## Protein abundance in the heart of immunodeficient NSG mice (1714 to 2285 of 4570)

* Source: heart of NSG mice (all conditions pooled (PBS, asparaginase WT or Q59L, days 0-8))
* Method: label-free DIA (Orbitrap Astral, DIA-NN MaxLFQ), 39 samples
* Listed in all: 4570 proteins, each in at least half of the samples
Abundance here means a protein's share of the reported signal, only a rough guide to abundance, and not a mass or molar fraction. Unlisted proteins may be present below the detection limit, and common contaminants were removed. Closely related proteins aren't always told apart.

Rab11fip5 [Q8R361]: 36 ppm; Gclm [O09172]: 36 ppm; Vps37c [Q8R105]: 36 ppm; Por [P37040]: 36 ppm; Ldah [Q8BVA5]: 36 ppm; Qars1 [Q8BML9]: 36 ppm; Ruvbl1 [P60122]: 36 ppm; Rpl3 [P27659]: 36 ppm; Col5a3 [Q9JLI2]: 36 ppm; Bnip1 [Q6QD59]: 36 ppm, found in 36 of 39; Mcfd2 [Q8K5B2]: 36 ppm, found in 36 of 39; Pank4 [Q80YV4]: 36 ppm; Hdgfl2 [Q3UMU9]: 36 ppm; Rcn3 [Q8BH97]: 36 ppm; Puf60 [Q3UEB3]: 36 ppm; Dusp3 [Q9D7X3]: 36 ppm; Ufd1 [P70362]: 36 ppm; Prkag1 [O54950]: 36 ppm; Psmd6 [Q99JI4]: 36 ppm.
Vapb [Q9QY76]: 36 ppm; Sorbs3 [Q9R1Z8]: 36 ppm; Dmxl2 [Q8BPN8]: 36 ppm, found in 27 of 39; Plaa [P27612]: 36 ppm; Cpsf6 [Q6NVF9]: 36 ppm; Rras [P10833]: 36 ppm; Abtb3 [Q6GQW0]: 36 ppm, found in 34 of 39; Add1 [Q9QYC0]: 36 ppm; Gss [P51855]: 36 ppm; Bub1b [Q9Z1S0]: 35 ppm, found in 33 of 39; Fmo2 [Q8K2I3]: 35 ppm; Tnxb [A0A5F8MPH8]: 35 ppm; Eps15l1 [Q60902]: 35 ppm; Arhgdib [Q61599]: 35 ppm; Golga4 [Q91VW5]: 35 ppm; Mtch1 [Q791T5]: 35 ppm; Q91V76 (Ester hydrolase C11orf54 homolog): 35 ppm; Vbp1 [P61759]: 35 ppm; Adprs [Q8CG72]: 35 ppm.
Cotl1 [Q9CQI6]: 35 ppm, found in 37 of 39; G6pdx [Q00612]: 35 ppm; Cab39 [Q06138]: 35 ppm; Pnpla8 [Q8K1N1]: 35 ppm; Lgalsl [Q8VED9]: 35 ppm; Mrps27 [Q8BK72]: 35 ppm; Epn1 [Q80VP1]: 35 ppm; Dcaf8 [Q8N7N5]: 35 ppm; Sec13 [Q9D1M0]: 35 ppm; Armc1 [Q9D7A8]: 35 ppm; Serpine2 [Q07235]: 35 ppm, found in 36 of 39; Ank3 [G5E8K5]: 35 ppm; Cpne1 [Q8C166]: 35 ppm; Popdc2 [Q9ES82]: 35 ppm; Tbk1 [Q9WUN2]: 35 ppm, found in 36 of 39; Erc1 [Q99MI1]: 35 ppm; Eif3h [Q91WK2]: 35 ppm; Pak2 [Q8CIN4]: 35 ppm; Rilp [Q5ND29]: 35 ppm.
Mthfd1 [Q922D8]: 35 ppm; C8b [Q8BH35]: 35 ppm; Rbm14 [Q8C2Q3]: 35 ppm; Dctn1 [O08788]: 35 ppm; Bola2 [Q8BGS2]: 35 ppm; Acsf2 [Q8VCW8]: 34 ppm; Inpp5a [Q7TNC9]: 34 ppm; Uqcc6 [Q8BTC1]: 34 ppm; Ddc [O88533]: 34 ppm; Rpn1 [Q91YQ5]: 34 ppm; Prps2 [Q9CS42]: 34 ppm; Ubqln1 [Q8R317]: 34 ppm; Egln1 [Q91YE3]: 34 ppm; Pars2 [Q8CFI5]: 34 ppm; Nars1 [Q8BP47]: 34 ppm; Slc30a9 [Q5IRJ6]: 34 ppm; Sugt1 [Q9CX34]: 34 ppm; Sbds [P70122]: 34 ppm; Abcb10 [Q9JI39]: 34 ppm.
Agk [Q9ESW4]: 34 ppm; Btf3 [Q64152]: 34 ppm; Ppp1r16a [Q923M0]: 34 ppm, found in 36 of 39; Htatip2 [Q9Z2G9]: 34 ppm; Vwa1 [Q8R2Z5]: 34 ppm; Gna11 [P21278]: 34 ppm; Serpina6 [Q06770]: 34 ppm; Ablim2 [Q8BL65]: 34 ppm; Csrp2 [P97314]: 34 ppm, found in 34 of 39; Pkia [P63248]: 34 ppm; Gripap1 [Q8VD04]: 34 ppm; Dtd2 [Q8BHA3]: 34 ppm; Ruvbl2 [Q9WTM5]: 34 ppm; Stub1 [Q9WUD1]: 34 ppm; Tacc2 [Q9JJG0]: 34 ppm; S100a16 [Q9D708]: 34 ppm; Uaca [Q8CGB3]: 34 ppm, found in 38 of 39; Znf207 [Q9JMD0]: 34 ppm; Thrap3 [Q569Z6]: 34 ppm.
Lactb2 [Q99KR3]: 34 ppm; Prkaa2 [Q8BRK8]: 33 ppm; Rab5c [P35278]: 33 ppm; Ybx3 [Q9JKB3]: 33 ppm; Paip1 [Q8VE62]: 33 ppm; Mtm1 [Q9Z2C5]: 33 ppm; Rbm8a [Q9CWZ3]: 33 ppm; Rrad [O88667]: 33 ppm; Cops8 [Q8VBV7]: 33 ppm; Obsl1 [D3YYU8]: 33 ppm; Cav2 [Q9WVC3]: 33 ppm; Hmgcs2 [P54869]: 33 ppm, found in 38 of 39; Kel [Q9EQF2]: 33 ppm, found in 23 of 39; Adprh [P54923]: 33 ppm; Erp44 [Q9D1Q6]: 33 ppm; Arcn1 [Q5XJY5]: 33 ppm; Map2k4 [P47809]: 33 ppm; Tars3 [Q8BLY2]: 33 ppm; Sirt3 [Q8R104]: 33 ppm.
Hnrnph3 [D3Z3N4]: 33 ppm; Mrpl49 [Q9CQ40]: 33 ppm; S100a13 [P97352]: 33 ppm; Osbpl1a [Q91XL9]: 33 ppm; Ktn1 [Q61595]: 33 ppm; Ap2b1 [Q9DBG3]: 33 ppm; Uros [P51163]: 33 ppm; Snrnp200 [Q6P4T2]: 33 ppm; Naprt [Q8CC86]: 33 ppm; Kras [P32883]: 33 ppm; Col6a6 [Q8C6K9]: 33 ppm; Gnpda2 [Q9CRC9]: 33 ppm; Wdr7 [Q920I9]: 33 ppm, found in 22 of 39; Ptges3l [Q9D9A7]: 33 ppm; Mrpl14 [Q9D1I6]: 32 ppm; Ppl [Q9R269]: 32 ppm; Ltbp4 [Q8K4G1]: 32 ppm; Dbnl [Q62418]: 32 ppm; Trim3 [Q9R1R2]: 32 ppm, found in 37 of 39.
Papln [Q9EPX2]: 32 ppm; Aip [O08915]: 32 ppm; Myo18a [Q9JMH9]: 32 ppm; Atp6v1f [Q9D1K2]: 32 ppm; Pam16 [Q9CQV1]: 32 ppm; Gpc1 [Q9QZF2]: 32 ppm; Syngr1 [O55100]: 32 ppm; Rabggta [Q9JHK4]: 32 ppm; Hras [Q61411]: 32 ppm; Acsm5 [Q8BGA8]: 32 ppm; Mylk [Q6PDN3]: 32 ppm; Exosc10 [P56960]: 32 ppm, found in 23 of 39; Pbdc1 [Q9D0B6]: 32 ppm; Mrps2 [Q924T2]: 32 ppm; Ap2m1 [P84091]: 32 ppm; Gsta1 [P13745]: 32 ppm, found in 37 of 39; Rpn2 [Q9DBG6]: 32 ppm; Nubpl [Q9CWD8]: 32 ppm; Rdh14 [Q9ERI6]: 32 ppm.
Cox20 [Q9D7J4]: 32 ppm; Gar1 [Q9CY66]: 32 ppm; Bicd2 [Q921C5]: 32 ppm; Cpped1 [Q8BFS6]: 32 ppm; Rps27 [Q6ZWU9]: 32 ppm; Mrps17 [Q9CQE3]: 31 ppm; Mup3 [P04939]: 31 ppm, found in 27 of 39; Anp32b [Q9EST5]: 31 ppm; Vcam1 [P29533]: 31 ppm, found in 35 of 39; C8a [Q8K182]: 31 ppm; Galk2 [Q68FH4]: 31 ppm; Dohh [Q99LN9]: 31 ppm; Dnajb11 [Q99KV1]: 31 ppm; Rnps1 [Q99M28]: 31 ppm; Exoc5 [Q3TPX4]: 31 ppm, found in 26 of 39; Ckap4 [Q8BMK4]: 31 ppm; Htatsf1 [Q8BGC0]: 31 ppm; Sec22b [O08547]: 31 ppm; Ephx1 [Q9D379]: 31 ppm.
Il1rap [Q61730]: 31 ppm; Pgrmc2 [Q80UU9]: 31 ppm, found in 38 of 39; Carnmt1 [Q80UY1]: 31 ppm; Mrps25 [Q9D125]: 31 ppm; Tnnt3 [Q9QZ47]: 31 ppm, found in 26 of 39; Fkbp7 [O54998]: 31 ppm; Man2c1 [Q91W89]: 31 ppm; Nmi [O35309]: 31 ppm; Tax1bp3 [Q9DBG9]: 31 ppm; Sync [Q9EPM5]: 31 ppm; Sec14l2 [Q99J08]: 31 ppm, found in 27 of 39; Add3 [Q9QYB5]: 31 ppm; Cluh [Q5SW19]: 31 ppm; Snap23 [O09044]: 31 ppm; Epb41l2 [O70318]: 31 ppm; Gaa [P70699]: 31 ppm; Ccdc90b [Q8C3X2]: 31 ppm; Luc7l2 [Q7TNC4]: 31 ppm; Cdipt [Q8VDP6]: 31 ppm, found in 36 of 39.
Appl1 [Q8K3H0]: 31 ppm; Alyref [O08583]: 31 ppm; Vat1l [Q80TB8]: 31 ppm, found in 28 of 39; Clns1a [Q61189]: 31 ppm; Mmrn2 [A6H6E2]: 31 ppm; Vps13c [Q8BX70]: 31 ppm; Galt [Q03249]: 30 ppm; Csnk2b [P67871]: 30 ppm; Ccdc127 [Q3TC33]: 30 ppm; Ppp1r3a [Q99MR9]: 30 ppm; Txndc12 [Q9CQU0]: 30 ppm; Psmd8 [Q9CX56]: 30 ppm; Edf1 [Q9JMG1]: 30 ppm; Nmnat3 [Q99JR6]: 30 ppm; Mrps9 [Q9D7N3]: 30 ppm; Cuta [Q9CQ89]: 30 ppm; Slc29a1 [Q9JIM1]: 30 ppm, found in 38 of 39; Snx5 [Q9D8U8]: 30 ppm; Wdr45b [Q9CR39]: 30 ppm.
Urod [P70697]: 30 ppm; Trnt1 [Q8K1J6]: 30 ppm; Acin1 [Q9JIX8]: 30 ppm; Lancl2 [Q9JJK2]: 30 ppm; Ivns1abp [Q920Q8]: 30 ppm; Ddx1 [Q91VR5]: 30 ppm; Matr3 [Q8K310]: 30 ppm; Mtdh [Q80WJ7]: 30 ppm; Uqcc1 [Q9CWU6]: 30 ppm; Dstyk [Q6XUX1]: 30 ppm; Capn1 [O35350]: 30 ppm; Itm2b [O89051]: 30 ppm, found in 38 of 39; Limd1 [Q9QXD8]: 29 ppm; Scly [Q9JLI6]: 29 ppm; Dhrs7 [Q9CXR1]: 29 ppm; Synj2bp [Q9D6K5]: 29 ppm; Thop1 [Q8C1A5]: 29 ppm; Hint3 [Q9CPS6]: 29 ppm; Dnajb6 [O54946]: 29 ppm.
Nt5c [Q9JM14]: 29 ppm; Ap1m1 [P35585]: 29 ppm; Pitpna [P53810]: 29 ppm; Mtfr1l [Q9CWE0]: 29 ppm; Snrpa1 [P57784]: 29 ppm; Vps36 [Q91XD6]: 29 ppm; Tsg101 [Q61187]: 29 ppm; Nck1 [Q99M51]: 29 ppm; Dip2b [Q3UH60]: 29 ppm, found in 38 of 39; Psmb10 [O35955]: 29 ppm; Bag5 [Q8CI32]: 29 ppm; Bclaf1 [Q8K019]: 29 ppm; Ubxn1 [Q922Y1]: 29 ppm; Myh14 [Q6URW6]: 29 ppm; Twf1 [Q91YR1]: 29 ppm; Fry [E9Q8I9]: 29 ppm, found in 38 of 39; Gcc2 [Q8CHG3]: 29 ppm, found in 38 of 39; Mcur1 [Q9CXD6]: 29 ppm; Tcea1 [P10711]: 29 ppm.
Slirp [Q9D8T7]: 29 ppm; Iqgap1 [Q9JKF1]: 29 ppm; Gp1ba [O35930]: 29 ppm, found in 38 of 39; Fnbp1l [Q8K012]: 29 ppm, found in 35 of 39; Cars1 [Q9ER72]: 29 ppm; Ddah1 [Q9CWS0]: 29 ppm; Clpx [Q9JHS4]: 29 ppm; Ppp1r2 [Q9DCL8]: 29 ppm; Trim55 [G3X8Y1]: 29 ppm; Tmem177 [Q8BPE4]: 29 ppm; Myoc [O70624]: 29 ppm, found in 26 of 39; Nup93 [Q8BJ71]: 29 ppm, found in 30 of 39; Plekha6 [Q7TQG1]: 29 ppm; Ddx3x [Q62167]: 29 ppm; Eif3k [Q9DBZ5]: 29 ppm; Sacs [Q9JLC8]: 29 ppm, found in 26 of 39; Alpk3 [Q924C5]: 29 ppm; Uba3 [Q8C878]: 29 ppm; Tmt1a [Q8C6B0]: 29 ppm.
Galk1 [Q9R0N0]: 29 ppm; Psip1 [Q99JF8]: 29 ppm; Tpr [F6ZDS4]: 29 ppm; Ddx6 [P54823]: 28 ppm; Pomp [Q9CQT5]: 28 ppm, found in 24 of 39; Esam [Q925F2]: 28 ppm; Bloc1s4 [Q8VED2]: 28 ppm, found in 33 of 39; Eea1 [Q8BL66]: 28 ppm; Hmox2 [O70252]: 28 ppm; Icam1 [P13597]: 28 ppm; Mrps34 [Q9JIK9]: 28 ppm; Serpind1 [P49182]: 28 ppm, found in 37 of 39; Rars1 [Q9D0I9]: 28 ppm; Cyb5r1 [Q9DB73]: 28 ppm; Cul5 [Q9D5V5]: 28 ppm; Hsdl1 [Q8BTX9]: 28 ppm; Gga1 [Q8R0H9]: 28 ppm; Macf1 [Q9QXZ0]: 28 ppm; Arl3 [Q9WUL7]: 28 ppm.
Dhrs1 [Q99L04]: 28 ppm; Ppt1 [O88531]: 28 ppm, found in 38 of 39; Prxl2a [Q9CYH2]: 28 ppm; Sik3 [Q6P4S6]: 28 ppm; Eif4g1 [Q6NZJ6]: 28 ppm; Sephs1 [Q8BH69]: 28 ppm; Anp32e [P97822]: 28 ppm; Icam2 [P35330]: 28 ppm; Mrpl53 [Q9D1H8]: 28 ppm; Fdx2 [Q9CPW2]: 28 ppm; Dsg2 [O55111]: 28 ppm; Hyi [Q8R1F5]: 28 ppm; Nup98 [Q6PFD9]: 28 ppm; Dhrs7c [Q8CHS7]: 28 ppm; Nipsnap3b [Q9CQE1]: 28 ppm; Nmral1 [Q8K2T1]: 28 ppm, found in 33 of 39; Ate1 [Q9Z2A5]: 28 ppm; Lsm12 [Q9D0R8]: 28 ppm; Sec31a [Q3UPL0]: 28 ppm.
Coro1b [Q9WUM3]: 28 ppm, found in 38 of 39; Ssbp1 [Q9CYR0]: 28 ppm; Sap30bp [Q02614]: 28 ppm, found in 38 of 39; Wipi2 [Q80W47]: 28 ppm; Tstd3 [Q9D0B5]: 28 ppm; Lrrfip2 [Q91WK0]: 28 ppm; Slc25a29 [Q8BL03]: 28 ppm; Arfgap1 [Q9EPJ9]: 27 ppm; Ppih [Q9D868]: 27 ppm; Nae1 [Q8VBW6]: 27 ppm; Mkrn2 [Q9ERV1]: 27 ppm; Tial1 [P70318]: 27 ppm; Epdr1 [Q99M71]: 27 ppm; Sec11a [Q9R0P6]: 27 ppm; Zfyve19 [Q9DAZ9]: 27 ppm, found in 38 of 39; Eps15 [P42567]: 27 ppm; Coq4 [Q8BGB8]: 27 ppm, found in 38 of 39; Rpl31 [P62900]: 27 ppm; Sdhaf1 [Q3U276]: 27 ppm.
Atp1b3 [P97370]: 27 ppm, found in 37 of 39; Stard7 [Q8R1R3]: 27 ppm; Ifi204 [P0DOV2]: 27 ppm; Ap2a2 [P17427]: 27 ppm; Psmd5 [Q8BJY1]: 27 ppm; Col18a1 [P39061]: 27 ppm; Ipo5 [Q8BKC5]: 27 ppm; Dctn4 [Q8CBY8]: 27 ppm; Serpinf1 [P97298]: 27 ppm, found in 38 of 39; Eif4ebp1 [Q60876]: 27 ppm; Vps28 [Q9D1C8]: 27 ppm; Mbl2 [P41317]: 27 ppm; Aspscr1 [Q8VBT9]: 27 ppm; Bcap31 [Q61335]: 27 ppm, found in 38 of 39; Eftud2 [O08810]: 27 ppm; Diablo [Q9JIQ3]: 27 ppm; Cd300lg [Q1ERP8]: 27 ppm; Smyd5 [Q3TYX3]: 27 ppm; D3Ertd751e [Q8BGN2]: 27 ppm.
Nrdc [Q8BHG1]: 27 ppm; Hypk [Q9CR41]: 27 ppm; Syn2 [Q64332]: 27 ppm, found in 34 of 39; Tpd52 [Q62393]: 27 ppm; Hdhd3 [Q9CYW4]: 27 ppm; Maip1 [Q8BHE8]: 27 ppm, found in 38 of 39; Arfgap2 [Q99K28]: 26 ppm; Cpeb4 [Q7TN98]: 26 ppm; Anpep [P97449]: 26 ppm; Ctnnd1 [P30999]: 26 ppm; Snrpd1 [P62315]: 26 ppm; Camk2g [Q923T9]: 26 ppm; U2af2 [P26369]: 26 ppm; Aldh1a7 [O35945]: 26 ppm, found in 35 of 39; Uba7 [Q9DBK7]: 26 ppm; Cfi [Q61129]: 26 ppm; F12 [Q80YC5]: 26 ppm; Ybx2 [Q9Z2C8]: 26 ppm; Rasip1 [Q3U0S6]: 26 ppm.
Bag6 [Q9Z1R2]: 26 ppm; Cfhr4 [E9Q8B5]: 26 ppm, found in 38 of 39; Rps27l [Q6ZWY3]: 26 ppm, found in 37 of 39; Hsd11b1 [P50172]: 26 ppm; Optn [Q8K3K8]: 26 ppm; Tgfbi [P82198]: 26 ppm; Daam1 [Q8BPM0]: 26 ppm; Tmed10 [Q9D1D4]: 26 ppm; Ptprm [P28828]: 26 ppm; Rwdd1 [Q9CQK7]: 26 ppm; Gnl3 [Q8CI11]: 26 ppm, found in 33 of 39; Bckdk [O55028]: 26 ppm; Armt1 [A6H630]: 26 ppm; Lclat1 [Q3UN02]: 26 ppm; Wdfy1 [E9Q4P1]: 26 ppm; Ppp2r5a [Q6PD03]: 26 ppm; Hexim1 [Q8R409]: 26 ppm, found in 37 of 39; Pfas [Q5SUR0]: 26 ppm; Nudt12 [Q9DCN1]: 26 ppm.
Rpe [Q8VEE0]: 26 ppm; Cand1 [Q6ZQ38]: 26 ppm; Serpina3m [Q03734]: 26 ppm, found in 30 of 39; Pde6d [O55057]: 26 ppm; Ada [P03958]: 26 ppm, found in 36 of 39; Eif3c [Q8R1B4]: 26 ppm; Mrpl23 [O35972]: 26 ppm; Ppp1r13l [Q5I1X5]: 26 ppm; Snap29 [Q9ERB0]: 26 ppm; Mterf2 [Q8BKY8]: 26 ppm; Cpn2 [Q9DBB9]: 26 ppm; Erap1 [Q9EQH2]: 26 ppm; Isyna1 [Q9JHU9]: 26 ppm; Ptges3 [Q9R0Q7]: 26 ppm, found in 35 of 39; Thy1 [P01831]: 26 ppm; Srm [Q64674]: 26 ppm; Mrpl2 [Q9D773]: 26 ppm; Flot2 [Q60634]: 26 ppm; Lcat [P16301]: 26 ppm, found in 38 of 39.
Lamtor3 [O88653]: 26 ppm; Rdh13 [Q8CEE7]: 26 ppm; Nudt13 [Q8JZU0]: 25 ppm; Klhl40 [Q9D783]: 25 ppm; Plxnb2 [B2RXS4]: 25 ppm; Myo1d [Q5SYD0]: 25 ppm, found in 31 of 39; Csgalnact2 [Q8C1F4]: 25 ppm, found in 28 of 39; Txnrd2 [Q9JLT4]: 25 ppm; Raph1 [F2Z3U3]: 25 ppm; Ttc1 [Q91Z38]: 25 ppm; Cpb2 [Q9JHH6]: 25 ppm; Tjp2 [Q9Z0U1]: 25 ppm; Ilf3 [Q9Z1X4]: 25 ppm; Tsc22d1 [P62500]: 25 ppm; Vwf [Q8CIZ8]: 25 ppm, found in 36 of 39; Tmed9 [Q99KF1]: 25 ppm; Tm9sf2 [P58021]: 25 ppm; Casp6 [O08738]: 25 ppm; Afg3l1 [Q920A7]: 25 ppm.
Pym1 [Q8CHP5]: 25 ppm; Triobp [Q99KW3]: 25 ppm; Fhod3 [Q76LL6]: 25 ppm, found in 37 of 39; Epm2a [Q9WUA5]: 25 ppm; Gstt2 [Q61133]: 25 ppm; Pdlim7 [Q3TJD7]: 25 ppm; Slc12a7 [Q9WVL3]: 25 ppm; Postn [Q62009]: 25 ppm; Ybx1 [P62960]: 25 ppm; Ptbp1 [P17225]: 25 ppm; Lyrm2 [Q8R033]: 25 ppm; Steap3 [Q8CI59]: 25 ppm; Qrsl1 [Q9CZN8]: 25 ppm; Dsc2 [P55292]: 25 ppm, found in 38 of 39; Sh3kbp1 [Q8R550]: 25 ppm; Aldh3a2 [P47740]: 25 ppm, found in 36 of 39; Sms [P97355]: 25 ppm, found in 32 of 39; Gnl1 [P36916]: 25 ppm, found in 34 of 39; Samhd1 [Q60710]: 25 ppm.
Ubxn7 [Q6P5G6]: 25 ppm, found in 29 of 39; Enah [Q03173]: 25 ppm; Unc119b [Q8C4B4]: 24 ppm; Gpcpd1 [Q8C0L9]: 24 ppm; Sart1 [Q9Z315]: 24 ppm; Trim54 [Q9ERP3]: 24 ppm; Abhd16a [Q9Z1Q2]: 24 ppm; Aldh1l2 [Q8K009]: 24 ppm; Strn3 [Q9ERG2]: 24 ppm; Plek [Q9JHK5]: 24 ppm; Crip2 [Q9DCT8]: 24 ppm; Tpd52l1 [O54818]: 24 ppm, found in 38 of 39; Cul2 [Q9D4H8]: 24 ppm; Smpd1 [Q04519]: 24 ppm; G3bp2 [P97379]: 24 ppm; Map3k20 [Q9ESL4]: 24 ppm; Zyg11b [Q3UFS0]: 24 ppm; Aldh1l1 [Q8R0Y6]: 24 ppm; Sf3a1 [Q8K4Z5]: 24 ppm.
Ndufaf5 [A2APY7]: 24 ppm; Gopc [Q8BH60]: 24 ppm, found in 38 of 39; Ctps1 [P70698]: 24 ppm; Pdcd6 [P12815]: 24 ppm; Serpina10 [Q8R121]: 24 ppm; Ppm1f [Q8CGA0]: 24 ppm; Cdh5 [P55284]: 24 ppm; Parp1 [P11103]: 24 ppm; Hip1 [Q8VD75]: 24 ppm, found in 33 of 39; Ccdc6 [D3YZP9]: 24 ppm, found in 37 of 39; Glg1 [Q61543]: 24 ppm; Prpf8 [Q99PV0]: 24 ppm; Hook3 [Q8BUK6]: 24 ppm; Mrpl45 [Q9D0Q7]: 24 ppm; Ppp6c [Q9CQR6]: 24 ppm; Cdkn1b [P46414]: 24 ppm; Safb [D3YXK2]: 24 ppm; Nudt14 [Q9D142]: 24 ppm; Ctnna3 [Q65CL1]: 24 ppm.
Hspa2 [P17156]: 24 ppm; Copg1 [Q9QZE5]: 24 ppm, found in 34 of 39; Aifm2 [Q8BUE4]: 24 ppm; Csnk1a1 [Q8BK63]: 24 ppm; Hgs [Q99LI8]: 24 ppm; Sec23a [Q01405]: 24 ppm; Tppp [Q7TQD2]: 24 ppm; Asph [Q8BSY0]: 24 ppm; Bst2 [Q8R2Q8]: 24 ppm; Pgm2 [Q7TSV4]: 24 ppm; Znf512 [Q69Z99]: 24 ppm; Rhot1 [Q8BG51]: 24 ppm; Arpin [Q9D0A3]: 24 ppm; As3mt [Q91WU5]: 24 ppm; CEFIP [D3Z1D3]: 24 ppm; Sirt4 [Q8R216]: 24 ppm, found in 34 of 39; Snx6 [Q6P8X1]: 24 ppm; Tatdn1 [Q6P8M1]: 24 ppm; Trappc1 [Q5NCF2]: 24 ppm.
Tmem70 [Q921N7]: 24 ppm, found in 34 of 39; Arfip1 [G5E8V9]: 24 ppm; Ppp1cc [P63087]: 24 ppm, found in 29 of 39; Otud6b [Q8K2H2]: 24 ppm; Snca [O55042]: 24 ppm; Usp7 [Q6A4J8]: 24 ppm, found in 37 of 39; Fmo1 [P50285]: 24 ppm; Rcc1 [Q8VE37]: 24 ppm; Cfd [P03953]: 23 ppm, found in 36 of 39; Pabpn1 [Q8CCS6]: 23 ppm, found in 38 of 39; Rps24 [P62849]: 23 ppm; Mrpl20 [Q9CQL4]: 23 ppm; Apod [P51910]: 23 ppm, found in 38 of 39; Coro1a [O89053]: 23 ppm; Lrrfip1 [Q3UZ39]: 23 ppm; Metap2 [O08663]: 23 ppm; Cdv3 [Q4VAA2]: 23 ppm, found in 38 of 39; Dhx9 [O70133]: 23 ppm; Dhx15 [O35286]: 23 ppm.
Tomm40l [Q9CZR3]: 23 ppm, found in 37 of 39; Pfdn5 [Q9WU28]: 23 ppm; Lsm2 [O35900]: 23 ppm; Atp2b1 [G5E829]: 23 ppm; Trip6 [Q9Z1Y4]: 23 ppm; Mars1 [Q68FL6]: 23 ppm; Dab2 [P98078]: 23 ppm; Mlf2 [Q99KX1]: 23 ppm; Mcrip2 [Q9CQB2]: 23 ppm; Abcf1 [Q6P542]: 23 ppm; Cacybp [Q9CXW3]: 23 ppm; Tmem38a [Q3TMP8]: 23 ppm, found in 30 of 39; Emd [O08579]: 23 ppm; Dnajc28 [Q8VCE1]: 23 ppm; Snapin [Q9Z266]: 23 ppm, found in 38 of 39; Lamtor1 [Q9CQ22]: 23 ppm; Golga2 [Q921M4]: 23 ppm; Prrc2a [Q7TSC1]: 23 ppm; Pck2 [Q8BH04]: 23 ppm, found in 38 of 39.
Myg1 [Q9JK81]: 23 ppm; Ist1 [Q9CX00]: 23 ppm, found in 38 of 39; Numa1 [E9Q7G0]: 23 ppm; Larp1 [Q6ZQ58]: 23 ppm; Cox16 [Q9CR63]: 23 ppm; Stxbp3 [Q60770]: 23 ppm; Irf2bp2 [E9Q1P8]: 23 ppm, found in 38 of 39; Hexb [P20060]: 23 ppm; Rcn1 [Q05186]: 23 ppm; Picalm [Q7M6Y3]: 23 ppm; Vamp8 [O70404]: 23 ppm, found in 35 of 39; Fam210a [Q8BGY7]: 23 ppm; Bsdc1 [Q80Y55]: 23 ppm; Trmu [Q9DAT5]: 23 ppm; Supt16h [Q920B9]: 23 ppm, found in 33 of 39; Apoc3 [P33622]: 23 ppm, found in 31 of 39; Pts [Q9R1Z7]: 23 ppm; Gstm4 [Q8R5I6]: 23 ppm; Pdk4 [O70571]: 23 ppm.
Rhot2 [Q8JZN7]: 23 ppm; Abcd3 [P55096]: 23 ppm; Armc10 [Q9D0L7]: 23 ppm, found in 33 of 39; Tars2 [Q3UQ84]: 23 ppm; Gls [D3Z7P3]: 23 ppm; Uap1 [Q91YN5]: 23 ppm; Itga6 [Q61739]: 22 ppm; Smarcc2 [Q6PDG5]: 22 ppm; Shmt1 [P50431]: 22 ppm; Antkmt [Q501J2]: 22 ppm; Cul3 [Q9JLV5]: 22 ppm; Naalad2 [Q9CZR2]: 22 ppm; Nomo1 [Q6GQT9]: 22 ppm; Supv3l1 [Q80YD1]: 22 ppm, found in 38 of 39; Itpr1 [P11881]: 22 ppm, found in 29 of 39; Lrpap1 [P55302]: 22 ppm; Srp54 [P14576]: 22 ppm, found in 36 of 39; Hspbp1 [Q99P31]: 22 ppm; Chordc1 [Q9D1P4]: 22 ppm.
Orm2 [P07361]: 22 ppm, found in 25 of 39; Ces2e [Q8BK48]: 22 ppm, found in 32 of 39.